## Plekha1 – Pleckstrin homology domain containing A1 in Rattus norvegicus

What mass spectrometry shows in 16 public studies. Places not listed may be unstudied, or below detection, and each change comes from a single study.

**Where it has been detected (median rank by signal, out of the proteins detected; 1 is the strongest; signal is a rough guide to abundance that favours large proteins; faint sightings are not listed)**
oligodendrocyte precursor cells  no. 1400 of 3400 (1 study)
INS-1E cells  no. 2100 of 6300 (2 studies, 1400 to 2800)
lung  no. 2900 of 7600 (2 studies, 2500 to 3400)
neurointermediate lobe of pituitary  no. 3800 of 7400 (2 studies, 3000 to 4600)
hippocampus  no. 3800 of 7300 (2 studies, 3800 to 3900)
bone marrow mesenchymal stromal cells  no. 4500 of 7300 (1 study)
kidney  no. 4900 of 7600 (2 studies, 4500 to 5300)
heart primordium  no. 5000 of 7200 (1 study)

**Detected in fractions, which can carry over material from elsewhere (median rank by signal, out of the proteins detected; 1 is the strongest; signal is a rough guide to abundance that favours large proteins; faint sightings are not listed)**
INS-1E cells, cytoplasm  no. 1400 of 6800 (1 study)

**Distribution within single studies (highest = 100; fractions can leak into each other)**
fractions of INS-1E cells: cytoplasm 100, whole 37, membranes 13, nucleus 10

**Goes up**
7-day myotubes vs undifferentiated myoblasts [membrane-enriched fraction of rat L6 myoblast cell line differentiated into myotubes]: 1.5-fold (n=3)

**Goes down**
bile acid diet (1% w/w, 10 days) vs control diet [colonic epithelial cells isolated from male Wistar Munich rats]: 1.3-fold (n=5)

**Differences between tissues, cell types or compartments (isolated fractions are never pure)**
synaptic vesicle fraction vs synaptosome fraction [Rattus norvegicus brain]: 8-fold higher (n=3)
cytoplasm vs total lysate [Rattus norvegicus INS-1E cells]: 2.1-fold higher (n=3)
membrane fraction vs total lysate [Rattus norvegicus INS-1E cells]: 3.4-fold lower (n=3)
nucleus vs total lysate [Rattus norvegicus INS-1E cells]: 4-fold lower (n=3)